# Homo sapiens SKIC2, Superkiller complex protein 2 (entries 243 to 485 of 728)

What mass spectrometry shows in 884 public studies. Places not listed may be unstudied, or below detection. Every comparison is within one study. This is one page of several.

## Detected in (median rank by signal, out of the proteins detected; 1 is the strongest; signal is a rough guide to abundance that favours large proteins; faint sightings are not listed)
- HUVEC — no. 2200 of 6500 (5 studies, 1400 to 2400)
- coronary artery endothelial cells — no. 1900 of 4800 (1 study)
- N/TERT keratinocytes — no. 1900 of 4700 (1 study)
- LP-1 cells — no. 2500 of 8100 (1 study)
- cardiac fibroblasts — no. 1400 of 2400 (1 study)
- MM.1S cells — no. 2100 of 5600 (8 studies, middle half 1800 to 2200)
- HFF-1 cells — no. 1900 of 4700 (4 studies, 1700 to 2700)
- ovarian tumor — no. 2400 of 7300 (3 studies, 2100 to 2900)
- proximal tubular epithelial cells — no. 2200 of 6400 (1 study)
- SK-N-BE(2) cells (Homo sapiens with Human alphaherpesvirus 3) — no. 2100 of 5600 (1 study)
- A1847 cells — no. 1800 of 4400 (1 study)
- HFF-1 cells (Homo sapiens with Monkeypox virus) — no. 1500 of 3000 (1 study)
- Mono-Mac-6 cells — no. 2200 of 6000 (1 study)
- iPSC-derived endothelial cells — no. 2300 of 6700 (1 study)
- AGS cells — no. 2200 of 6400 (2 studies, 1000 to 3400)
- A375 cells — no. 2200 of 6100 (11 studies, middle half 1500 to 2700)
- pericytes (Homo sapiens with Human immunodeficiency virus 1 with Severe acute respiratory syndrome coronavirus 2) — no. 2300 of 6500 (1 study)
- iPSC-derived neurons — no. 2300 of 6800 (6 studies, 1000 to 3800)
- pericytes (Homo sapiens with Severe acute respiratory syndrome coronavirus 2) — no. 2300 of 6500 (1 study)
- SaOS-2 cells — no. 2300 of 7000 (1 study)
- paraganglioma — no. 1600 of 3500 (1 study)
- KM12C cells — no. 2300 of 6800 (1 study)
- midbrain organoids — no. 2200 of 6300 (1 study)
- SK-BR-3 cells — no. 2100 of 5700 (2 studies, 880 to 3300)
- 293T cells — no. 2400 of 7600 (1 study)
- SCaBER cells — no. 2100 of 5400 (1 study)
- LPS141 cells — no. 2300 of 6600 (1 study)
- stem cell-derived cardiomyocyte aggregates — no. 1800 of 4000 (1 study)
- skin tumor — no. 2300 of 6500 (1 study)
- SU-DIPGXIII cells — no. 1400 of 2600 (1 study)
- SIG-M5 cells — no. 2200 of 5800 (1 study)
- articular chondrocytes — no. 2400 of 7200 (1 study)
- THP-1 cells — no. 2200 of 6100 (9 studies, middle half 2100 to 3400)
- skin — no. 1900 of 4700 (5 studies, 1400 to 3300)
- KM12SM cells — no. 2300 of 6700 (1 study)
- SD-1 cells — no. 2100 of 5700 (1 study)
- HEK293T cells — no. 2200 of 6200 (33 studies, middle half 1800 to 3100)
- lung tumor — no. 2200 of 5700 (4 studies, 1300 to 2600)
- 293T cells (Homo sapiens with Severe acute respiratory syndrome coronavirus 2) — no. 2500 of 7600 (1 study)
- anterior lens capsule — no. 2100 of 5500 (1 study)
- dental pulp stem cells — no. 1900 of 4400 (1 study)
- differentiated neural progenitor cells — no. 2200 of 5900 (1 study)
- THP-1 cells (Homo sapiens with Semliki Forest virus) — no. 2000 of 4900 (1 study)
- PC-3 and PC-3M cells — no. 1500 of 2600 (1 study)
- brain microvascular endothelial cells — no. 2200 of 5900 (2 studies, 2100 to 2400)
- SK-N-BE(2) cells — no. 2400 of 6600 (2 studies, 2000 to 2700)
- mobilized peripheral blood CD34+ cells — no. 2700 of 8300 (1 study)
- MCF10A cells — no. 2400 of 6800 (6 studies, 1100 to 4000)
- MM6 cells — no. 2300 of 5900 (1 study)
- epithelial cells — no. 1600 of 2900 (1 study)
- A549 cells — no. 2400 of 6500 (22 studies, middle half 2000 to 2500)
- SK-MEL-239 cells — no. 2000 of 4700 (1 study)
- HT-29 cells — no. 2700 of 8300 (4 studies, 2200 to 3000)
- conventional CD4+ T cells — no. 1600 of 3000 (1 study)
- limbal epithelial stem cells — no. 1900 of 4100 (1 study)
- neuroblastoma cells — no. 1800 of 3800 (1 study)
- lung adenocarcinoma cells — no. 2500 of 7100 (2 studies, 2200 to 2900)
- macrophages — no. 1800 of 3600 (2 studies, 1700 to 1900)
- T47D cells — no. 2300 of 5700 (4 studies, 660 to 2800)
- EOL-1 cells — no. 2300 of 5900 (1 study)
- OPM-2 cells — no. 2700 of 8100 (1 study)
- HBEC3-KT cells — no. 2100 of 4600 (1 study)
- differentiated neurons — no. 1700 of 3200 (1 study)
- meibomian gland carcinoma cells — no. 1900 of 3800 (1 study)
- adrenal gland — no. 2400 of 6300 (3 studies, 1700 to 2600)
- HL-60 cells — no. 2300 of 5500 (4 studies, 1400 to 2700)
- lung — no. 2200 of 5300 (6 studies, 1600 to 3100)
- BT40 cells — no. 2100 of 4600 (1 study)
- nasal epithelium ALI culture — no. 2000 of 4300 (1 study)
- dermal lymphatic endothelial cells — no. 2100 of 4600 (1 study)
- stem cell-derived cerebral organoids — no. 2300 of 5600 (1 study)
- U937 cells — no. 2200 of 5400 (6 studies, 1600 to 2900)
- OECM-1 cells — no. 2500 of 6700 (1 study)
- induced hepatocytes — no. 2400 of 5900 (1 study)
- bone marrow mesenchymal progenitor cells — no. 1800 of 3500 (1 study)
- Huh7 cells (Homo sapiens with SARS coronavirus) — no. 2500 of 6500 (1 study)
- BJ fibroblasts — no. 1500 of 2500 (1 study)
- Hs 578T cells — no. 2300 of 5600 (2 studies, 2200 to 2400)
- nasal epithelium ALI culture (Homo sapiens with Severe acute respiratory syndrome coronavirus 2) — no. 2000 of 4300 (1 study)
- NCH82 cells — no. 1600 of 2600 (1 study)
- Burkitt lymphoma tumor — no. 2100 of 4900 (1 study)
- platelets — no. 1800 of 3500 (4 studies, 1600 to 2300)
- Ramos cells — no. 2300 of 5500 (4 studies, 1800 to 2800)
- hippocampus — no. 2000 of 4200 (3 studies, 1900 to 2900)
- tear fluid — no. 1800 of 3200 (2 studies, 1400 to 2200)
- A375R cells — no. 2300 of 5600 (1 study)
- urothelial cells — no. 2700 of 7500 (1 study)
- NCI-H660 cells — no. 3000 of 9500 (1 study)
- HAP1 cells — no. 2600 of 7100 (10 studies, middle half 2000 to 3000)
- NLF cells — no. 1900 of 3600 (1 study)
- RD cells — no. 2700 of 7700 (2 studies, 2700 to 2800)
- ovarian carcinoma — no. 2100 of 4400 (1 study)
- skeletal muscle — no. 2100 of 4700 (3 studies, 840 to 2700)
- myocardium — no. 2400 of 6000 (1 study)
- substantia nigra — no. 2200 of 5000 (2 studies, 2000 to 2400)
- urothelial cells (Homo sapiens with BK polyomavirus) — no. 2700 of 7500 (1 study)
- UM-UC-3 cells — no. 2300 of 5200 (1 study)
- foreskin fibroblasts — no. 2200 of 5100 (2 studies, 2100 to 2400)
- 143B cells — no. 2100 of 4500 (1 study)
- Huh7 cells (Homo sapiens with Severe acute respiratory syndrome coronavirus 2) — no. 2700 of 7600 (1 study)
- transplanted colon organoids — no. 2200 of 4700 (1 study)
- SiHa cells (Homo sapiens with Human papillomavirus type 16) — no. 2000 of 3900 (1 study)
- BT-20 cells — no. 2400 of 6000 (2 studies, 2200 to 2700)
- embryoid bodies — no. 2700 of 7200 (1 study)
- intestinal organoid monolayers (Homo sapiens with microbial community) — no. 2500 of 6300 (1 study)
- regulatory T cells — no. 1800 of 3100 (1 study)
- BJ-5ta cells — no. 2500 of 6400 (1 study)
- iPSC-derived astrocytes — no. 2600 of 6800 (3 studies, 890 to 3900)
- kidney organoids — no. 2000 of 3800 (2 studies, 1600 to 2400)
- perirhinal cortex — no. 2200 of 4900 (1 study)
- iPS cells — no. 2000 of 3800 (4 studies, 1600 to 3300)
- CD3+ T cells — no. 1800 of 3100 (1 study)
- neural progenitor cells — no. 2600 of 6500 (2 studies, 1700 to 3500)
- MCF-7 cells — no. 2400 of 5400 (21 studies, middle half 1800 to 2900)
- Panc-1 cells — no. 2600 of 6600 (5 studies, 1100 to 3100)
- thyroid gland — no. 2100 of 4100 (2 studies, 1900 to 2200)
- DU145 cells — no. 2500 of 6200 (2 studies, 2100 to 3000)
- AMO-1 cells — no. 2400 of 5300 (1 study)
- breast tumor — no. 2200 of 4600 (5 studies, 1500 to 2400)
- honeycomb cyst airway — no. 1900 of 3500 (1 study)
- BE(2)-C cells — no. 2400 of 5400 (2 studies, 2300 to 2500)
- PL-21 cells — no. 2500 of 5700 (1 study)
- Kasumi-1 cells — no. 2200 of 4500 (3 studies, 1800 to 2400)
- visceral adipose tissue — no. 1600 of 2400 (2 studies, 1500 to 1700)
- HUVEC-CS cells — no. 2500 of 5900 (1 study)
- Calu-3 cells — no. 2800 of 7400 (2 studies, 2400 to 3300)
- cortical organoids — no. 2300 of 4900 (3 studies, 980 to 2400)
- KG-1 cells — no. 2600 of 6000 (1 study)
- H226 cells — no. 1900 of 3100 (1 study)
- A549 cells (Homo sapiens with Human adenovirus C serotype 5) — no. 2500 of 5600 (1 study)
- UMRC-2 cells — no. 1600 of 2400 (1 study)
- SW620 cells — no. 2700 of 6800 (3 studies, 800 to 3000)
- SKM-1 cells — no. 2600 of 6000 (1 study)
- A549-ACE2 cells — no. 2500 of 5700 (3 studies, 2300 to 3200)
- primary hepatocytes — no. 2400 of 5400 (2 studies, 2000 to 2900)
- MV4-11 cells — no. 2700 of 6700 (5 studies, 2300 to 3800)
- colorectal adenoma — no. 2400 of 5200 (2 studies, 1900 to 2900)
- Caco-2 cells — no. 2400 of 5200 (5 studies, 1500 to 2700)
- monocyte-derived macrophages — no. 2500 of 5700 (4 studies, 1900 to 3700)
- MCF7-TR cells — no. 1900 of 3100 (1 study)
- A549-ACE2 cells (Homo sapiens with Severe acute respiratory syndrome coronavirus 2) — no. 2500 of 5700 (3 studies, 2200 to 3100)
- left atrium — no. 2400 of 5300 (1 study)
- olfactory neuroepithelial cells — no. 1800 of 2900 (1 study)
- MOLT-4 cells — no. 2500 of 5600 (2 studies)
- temporal cortex — no. 2300 of 4800 (2 studies, 1900 to 2700)
- EA.hy926 cells — no. 3000 of 7900 (2 studies, 2900 to 3100)
- head and neck squamous cell carcinoma tumor — no. 3200 of 9200 (1 study)
- HT-1080 cells — no. 2400 of 5000 (5 studies, 1700 to 3000)
- iPSC-derived cortical neurons — no. 2500 of 5500 (2 studies, 2200 to 2800)
- pancreatic cancer cells — no. 2700 of 6300 (1 study)
- hESC-derived organoids — no. 2900 of 7200 (1 study)
- neural stem cells — no. 3100 of 8400 (2 studies, 2800 to 3400)
- granulosa cells — no. 2300 of 4600 (3 studies, 2000 to 3300)
- OCI-AML5 cells — no. 2600 of 5900 (1 study)
- PLB-985 cells — no. 2600 of 5900 (1 study)
- KGN cells — no. 2200 of 4100 (3 studies, 1900 to 2300)
- Caco-2 cells (Homo sapiens with Severe acute respiratory syndrome coronavirus 2) — no. 2400 of 5100 (4 studies, 1400 to 2700)
- OE33 cells — no. 2500 of 5500 (1 study)
- Purkinje cells — no. 2000 of 3400 (1 study)
- OKF6/TERT1 cells — no. 2200 of 4100 (1 study)
- iPSC-derived macrophages — no. 2900 of 7200 (2 studies, 2400 to 3400)
- THP-1 macrophages — no. 2500 of 5500 (6 studies, 740 to 3600)
- glioblastoma tumor — no. 1900 of 3100 (1 study)
- KG-1a cells — no. 2600 of 6000 (1 study)
- 1321N1 cells — no. 3600 of 11000 (1 study)
- Jurkat cells — no. 3000 of 7500 (9 studies, middle half 2800 to 4200)
- Huh7 cells (Homo sapiens with MERS coronavirus) — no. 2800 of 6900 (1 study)
- iPSC-derived cardioids — no. 2300 of 4600 (1 study)
- A2780 cells — no. 3000 of 7300 (3 studies, 860 to 3100)
- A549 cells (Homo sapiens with Severe acute respiratory syndrome coronavirus 2) — no. 2700 of 6000 (2 studies, 2600 to 2800)
- astrocytes — no. 2400 of 4800 (2 studies, 2300 to 2500)
- 22Rv1 cells — no. 2500 of 5100 (4 studies, 1000 to 4600)
- liver — no. 2400 of 4900 (14 studies, middle half 1900 to 3000)
- leukemic stem/progenitor cells — no. 3100 of 7800 (1 study)
- peripheral blood leukemia cells — no. 2600 of 5600 (3 studies, 2000 to 2800)
- SK-MEL-147 cells — no. 3100 of 8000 (1 study)
- metastatic pancreatic ductal adenocarcinoma tumor — no. 2900 of 7000 (1 study)
- astrocytes (Homo sapiens with Severe acute respiratory syndrome coronavirus 2) — no. 2600 of 5600 (1 study)
- neuroepithelial stem cells — no. 2000 of 3200 (1 study)
- keratinocytes — no. 2300 of 4200 (5 studies, 2100 to 2600)
- Huh7 cells — no. 3100 of 7900 (6 studies, 2700 to 4100)
- cardiac microtissues — no. 1900 of 2800 (1 study)
- diffuse intrinsic pontine glioma cells — no. 1800 of 2600 (1 study)
- LS180 cells — no. 3700 of 11000 (1 study)
- HSMM-C3 cells — no. 2300 of 4100 (1 study)
- subcutaneous adipose tissue — no. 2200 of 3900 (3 studies, 1300 to 3600)
- SUM159PT cells — no. 2700 of 6000 (4 studies, 1100 to 3500)
- MEG-01 cells — no. 3000 of 7300 (2 studies, 2500 to 3600)
- BxPC-3 cells — no. 2100 of 3400 (2 studies)
- stratum corneum — no. 2100 of 3500 (1 study)
- liver spheroids — no. 2700 of 5900 (1 study)
- NCI-H1975 cells — no. 2600 of 5500 (2 studies, 2000 to 3300)
- NCI-H2030 cells — no. 2700 of 5600 (2 studies, 2500 to 2900)
- left ventricle — no. 2500 of 5000 (5 studies, 2100 to 3100)
- OCI-AML2 cells — no. 2600 of 5200 (2 studies, 2400 to 2800)
- H9 embryonic stem cells — no. 2400 of 4600 (1 study)
- UT-7 cells — no. 2800 of 5900 (1 study)
- MDA-MB-415 cells — no. 2300 of 4000 (1 study)
- liver metastasis — no. 3000 of 7000 (1 study)
- right atrium — no. 2600 of 5200 (2 studies)
- SW480 cells — no. 3200 of 7900 (5 studies, 850 to 4100)
- telencephalic organoids — no. 2800 of 5900 (1 study)
- blastocyst — no. 2800 of 5800 (1 study)
- SK-N-SH cells (Homo sapiens with Severe acute respiratory syndrome coronavirus 2) — no. 2500 of 4600 (1 study)
- NBL-S cells — no. 2300 of 3900 (1 study)
- brainstem — no. 2300 of 4000 (1 study)
- MOLM-13 cells — no. 2500 of 4800 (4 studies, 1300 to 3400)
- MelJuSo cells — no. 3000 of 6700 (1 study)
- skin-derived mast cells — no. 2300 of 4100 (1 study)
- pancreatic duct-like organoids — no. 2400 of 4200 (1 study)
- cytotrophoblast progenitor cells — no. 2000 of 2900 (1 study)
- jejunal mucosa — no. 3000 of 6400 (1 study)
- OVCAR-3 cells — no. 3400 of 8700 (2 studies, 3100 to 3800)
- HFFF2 cells (Homo sapiens with Human betaherpesvirus 5) — no. 3000 of 6800 (1 study)
- mature monocyte-derived dendritic cells (Homo sapiens with human herpesvirus 2) — no. 2300 of 3800 (1 study)
- SeAx cells — no. 2200 of 3500 (1 study)
- monocyte-derived mature dendritic cells — no. 2300 of 3900 (1 study)
- MKL-1 cells (Homo sapiens with Merkel cell polyomavirus) — no. 2300 of 3900 (1 study)
- colon cancer cells — no. 2900 of 6100 (1 study)
- astrocytes (Homo sapiens with Human immunodeficiency virus 1 with Severe acute respiratory syndrome coronavirus 2) — no. 2800 of 5600 (1 study)
- mature monocyte-derived dendritic cells — no. 2300 of 3800 (1 study)
- HepG2 cells — no. 3000 of 6400 (16 studies, middle half 2500 to 3200)
- stem cell-derived islets — no. 2600 of 4700 (1 study)
- blood neutrophils — no. 2400 of 4100 (5 studies, 2000 to 2800)
- KYSE-270 cells — no. 3400 of 8300 (1 study)
- DAOY cells — no. 3200 of 7000 (1 study)
- neutrophils — no. 2700 of 5000 (1 study)
- colon — no. 2500 of 4400 (5 studies, 2200 to 3300)
- AC16 cells — no. 3000 of 6500 (2 studies, 2300 to 3700)
- Expi293F cells — no. 2200 of 3400 (1 study)
- trophoblast stem cells — no. 2700 of 5200 (2 studies, 2300 to 3200)
- IMR-90 cells — no. 3300 of 7500 (1 study)
- EBC-1 cells — no. 3200 of 7100 (1 study)
- testis — no. 2900 of 5700 (1 study)
- AML blasts — no. 2900 of 5800 (2 studies, 2500 to 3300)
- craniopharyngioma — no. 2300 of 3600 (1 study)
- cardiac organoids — no. 2800 of 5200 (2 studies, 2500 to 3000)
- 451Lu cells — no. 2400 of 4000 (1 study)
- soleus muscle — no. 2600 of 4700 (2 studies, 2200 to 3000)
- CD4+ T cells — no. 3400 of 7700 (2 studies, 1900 to 4900)
- KMS-34 cells — no. 2600 of 4700 (1 study)
- NB4 cells — no. 2700 of 4900 (2 studies, 2400 to 3000)
- hepatocyte-like cells — no. 2200 of 3300 (1 study)